**Copa (Coatomer subunit alpha) in Rattus norvegicus [G3V6T1]**

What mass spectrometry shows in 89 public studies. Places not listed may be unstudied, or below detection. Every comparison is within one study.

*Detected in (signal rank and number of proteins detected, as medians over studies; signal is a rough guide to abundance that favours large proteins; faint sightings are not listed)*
  prostate; rank 48 of 3900 (1 study)
  neurointermediate lobe of pituitary; rank 100 of 7400 (2 studies, 93 to 110)
  biotube graft; rank 80 of 1600 (1 study)
  cardiomyocyte-neuron co-culture; rank 110 of 2500 (1 study)
  Sertoli cells; rank 160 of 4400 (1 study)
  primitive heart tube; rank 200 of 7100 (1 study)
  submandibular gland; rank 170 of 4700 (1 study)
  RCS cells; rank 140 of 3400 (1 study)
  heart primordium; rank 220 of 7200 (1 study)
  spermatocytes; rank 190 of 4300 (1 study)
  R28 cells; rank 200 of 4200 (1 study)
  cardiac fibroblasts; rank 160 of 2800 (1 study)
  ovary; rank 160 of 2400 (1 study)
  spermatids; rank 210 of 4200 (1 study)
  INS-1E cells; rank 260 of 6300 (2 studies, 130 to 400)
  cardiomyocytes; rank 230 of 4000 (3 studies, 160 to 1200)
  astrocytes; rank 220 of 2200 (2 studies, 110 to 320)
  INS-1 cells; rank 380 of 5000 (1 study)
  right atrium; rank 440 of 5700 (1 study)
  left atrium; rank 440 of 5600 (1 study)
  periodontal ligament; rank 150 of 600 (1 study)
  colon; rank 300 of 1800 (1 study)
  NR8383 cells; rank 550 of 6000 (1 study)
  cortical neurons; rank 460 of 3300 (2 studies, 370 to 540)
  liver; rank 500 of 3600 (8 studies, middle half 420 to 590)
  oligodendrocyte precursor cells; rank 500 of 3400 (1 study)
  lung; rank 750 of 7600 (2 studies, 670 to 840)
  kidney; rank 680 of 6200 (4 studies, 600 to 800)
  skin; rank 250 of 780 (1 study)
  right ventricle; rank 690 of 5300 (1 study)
  PC12 cells; rank 590 of 3700 (2 studies, 550 to 640)
  cultured neuronal cells; rank 770 of 6300 (1 study)
  testis; rank 680 of 4400 (2 studies, 560 to 800)
  left ventricle; rank 790 of 5400 (1 study)
  bone marrow mesenchymal stromal cells; rank 950 of 7300 (1 study)
  medial amygdala; rank 770 of 4500 (1 study)
  heart left ventricle; rank 690 of 3300 (4 studies, 320 to 1300)
  trigeminal ganglion; rank 840 of 4800 (1 study)
  cochlea; rank 560 of 2000 (1 study)
  C6 cells; rank 370 of 770 (1 study)
  glomerulus; rank 1100 of 6200 (1 study)
  frontal cortex; rank 1100 of 5800 (2 studies, 440 to 1800)
  liver microtissues; rank 440 of 880 (1 study)
  kidney tubules; rank 1200 of 5900 (1 study)
  ependymal cells; rank 520 of 1100 (1 study)
  heart; rank 1000 of 4200 (9 studies, middle half 960 to 1300)
  cerebellum molecular layer; rank 1200 of 5100 (1 study)
  brain; rank 930 of 3300 (5 studies, 600 to 2300)
  cerebellar white matter; rank 1100 of 4900 (1 study)
  atrial cardiomyocytes; rank 1100 of 4400 (1 study)
  skeletal muscle; rank 1000 of 3400 (1 study)
  bronchoalveolar lavage fluid; rank 580 of 1100 (1 study)
  cerebral cortex; rank 1100 of 3900 (1 study)
  nucleus accumbens; rank 1400 of 5900 (2 studies, 950 to 1800)
  hippocampus; rank 1200 of 4400 (9 studies, middle half 840 to 1300)
  spinal cord; rank 1500 of 6700 (2 studies, 1400 to 1600)
  neocortex; rank 1200 of 3300 (1 study)
  primary hepatocytes; rank 1000 of 2200 (1 study)
  medial prefrontal cortex; rank 1900 of 4500 (1 study)

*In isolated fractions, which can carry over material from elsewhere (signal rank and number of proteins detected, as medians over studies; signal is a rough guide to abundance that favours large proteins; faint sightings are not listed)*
  INS-1E cells, membranes; rank 140 of 9300 (1 study)
  L6 myoblasts, membranes; rank 200 of 6200 (1 study)
  right ventricle, mitochondria; rank 480 of 2500 (1 study)
  cultured neuronal cells, culture medium; rank 540 of 2900 (1 study)
  frontal cortex, synaptosomes; rank 900 of 6700 (1 study)
  liver, microsomes; rank 870 of 5400 (1 study)
  hippocampus, synaptosomes; rank 570 of 2100 (1 study)
  INS-1E cells, nucleus; rank 1300 of 9300 (1 study)
  brain, synaptic vesicles; rank 850 of 3200 (1 study)
  INS-1E cells, cytoplasm; rank 1900 of 6800 (1 study)

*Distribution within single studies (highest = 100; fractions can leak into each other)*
  right atrium 100, left atrium 89, right ventricle 55, left ventricle 49
  fractions of INS-1E cells: membranes 100, whole 33, nucleus 13, cytoplasm 6

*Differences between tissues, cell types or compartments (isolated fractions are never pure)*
  defect callus with scaffold vs contralateral bone, diabetic rats, 21 days [femoral bone tissue of rats]: 1.5x lower (n=4)
  cytoplasm vs total lysate [Rattus norvegicus INS-1E cells]: 8x lower (n=3)
  membrane fraction vs total lysate [Rattus norvegicus INS-1E cells]: 2.4x higher (n=3)
  nucleus vs total lysate [Rattus norvegicus INS-1E cells]: 2.8x lower (n=3)
  left atrium vs left ventricle [heart tissue of rats]: 1.8x higher (n=3)
  right atrium vs right ventricle [heart tissue of rats]: 1.7x higher (n=3)
  leg muscle vs kidney [Rattus norvegicus]: 1.6x lower (n=4)

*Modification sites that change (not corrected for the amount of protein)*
  S402 phosphorylation (G3V6T1): aripiprazole vs untreated [differentiated rat L6 myotubes]: 2.6x higher (n=4)